# Rattus norvegicus Stk25 (non-specific serine/threonine protein kinase)

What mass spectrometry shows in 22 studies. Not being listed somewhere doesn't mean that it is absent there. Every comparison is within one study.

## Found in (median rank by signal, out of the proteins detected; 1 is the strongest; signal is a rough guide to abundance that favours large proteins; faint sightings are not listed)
  urine: rank 790 of 1900 (1 study)
  INS-1E cells: rank 2100 of 10000 (1 study)
  lung: rank 1700 of 5100 (1 study)
  testis: rank 1800 of 4400 (2 studies, 1400 to 2200)
  kidney: rank 2300 of 6200 (4 studies, 1400 to 3500)
  brain: rank 2200 of 5400 (2 studies, 1500 to 3000)
  skeletal muscle: rank 1800 of 3400 (1 study)
  cardiomyocyte-neuron co-culture: rank 1600 of 2500 (1 study)
  cerebellum molecular layer: rank 2600 of 5100 (1 study)
  hippocampus: rank 3000 of 6800 (4 studies, 2700 to 3200)
  bone marrow mesenchymal stromal cells: rank 3200 of 7300 (1 study)
  PC12 cells: rank 2300 of 3600 (1 study)
  cardiomyocytes: rank 2800 of 4700 (2 studies, 2500 to 3100)
  nucleus accumbens: rank 3200 of 5900 (2 studies, 3100 to 3400)
  spermatids: rank 2800 of 4200 (1 study)
  NR8383 cells: rank 3400 of 6000 (1 study)
  cerebellar white matter: rank 3200 of 4900 (1 study)
  heart: rank 3900 of 6500 (2 studies, 3900 to 4000)
  glomerulus: rank 3900 of 6200 (1 study)
  kidney tubules: rank 3900 of 5900 (1 study)

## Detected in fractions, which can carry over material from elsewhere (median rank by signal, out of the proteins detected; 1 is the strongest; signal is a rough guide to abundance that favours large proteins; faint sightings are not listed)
  INS-1E cells, cytoplasm: rank 1200 of 6800 (1 study)

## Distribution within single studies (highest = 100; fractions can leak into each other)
  fractions of INS-1E cells: cytoplasm 100, whole 42, membranes 13, nucleus 8

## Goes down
  thapsigargin 200 nM (16 h) vs untreated, in rat INS-1E insulinoma cells: 1.3-fold (n=2)
  thapsigargin 200 nM (24 h) vs untreated, in rat INS-1E insulinoma cells: 1.4-fold (n=2)

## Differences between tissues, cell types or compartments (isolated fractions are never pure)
  cytoplasm vs total lysate, in Rattus norvegicus INS-1E cells: 1.7-fold higher (n=3)
  membrane fraction vs total lysate, in Rattus norvegicus INS-1E cells: 3.8-fold lower (n=3)
  nucleus vs total lysate, in Rattus norvegicus INS-1E cells: 5.1-fold lower (n=3)